Title: Proteins biotinylated near APEX2-cortactin versus free APEX2 in human MDA-MB-231 SRC Y530F breast cancer cells

Human MDA-MB-231 breast cancer cells carrying constitutively active SRC (Y530F), which drives them to form matrix-degrading invadopodia, were grown on gelatin and induced with doxycycline to express the peroxidase APEX2 fused to cortactin, an actin-binding scaffold of invadopodia. Adding biotin-phenol and hydrogen peroxide briefly tags proteins within a few nanometres of the fusion, and these were captured on streptavidin and measured by label-free mass spectrometry. Cells expressing APEX2 alone, which spreads through the cytoplasm, serve as the background control, so the comparison shows what lies preferentially near cortactin.

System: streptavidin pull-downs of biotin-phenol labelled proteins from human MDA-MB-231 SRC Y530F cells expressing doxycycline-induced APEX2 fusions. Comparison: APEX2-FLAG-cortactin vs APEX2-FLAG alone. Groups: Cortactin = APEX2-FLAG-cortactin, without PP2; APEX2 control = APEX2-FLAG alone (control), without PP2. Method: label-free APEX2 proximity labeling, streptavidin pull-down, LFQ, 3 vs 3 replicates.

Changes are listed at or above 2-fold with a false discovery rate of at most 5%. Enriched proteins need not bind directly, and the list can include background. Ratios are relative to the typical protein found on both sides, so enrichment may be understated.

Of 514 proteins compared, 12 were enriched.

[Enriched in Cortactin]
Symbol	Accession	Fold change
CTTN	Q14247	12x
PPIA	P62937	3.6x
PDLIM5	Q96HC4	3.2x
TARS1	P26639	2.6x
ZYX	Q15942	2.5x
NMT1	P30419	2.4x
ACTR3	P61158	2.2x
RPSA	P08865	2.2x
WDR77	Q9BQA1	2.1x
SRC	P12931	2x
PLS3	P13797	2x
PRDX1	Q06830	2x

Besides cortactin itself, the proteins more strongly tagged by the fusion include actin-network and adhesion proteins such as the Arp2/3 subunit ACTR3, plastin-3, zyxin and PDLIM5, as well as the kinase Src, which phosphorylates cortactin. Some abundant cytosolic proteins such as cyclophilin A and peroxiredoxin-1 also rise, which may reflect the fusion's broader cytoplasmic reach rather than invadopodia specifically. These values measure labelling relative to the free-APEX2 control, not cellular abundance.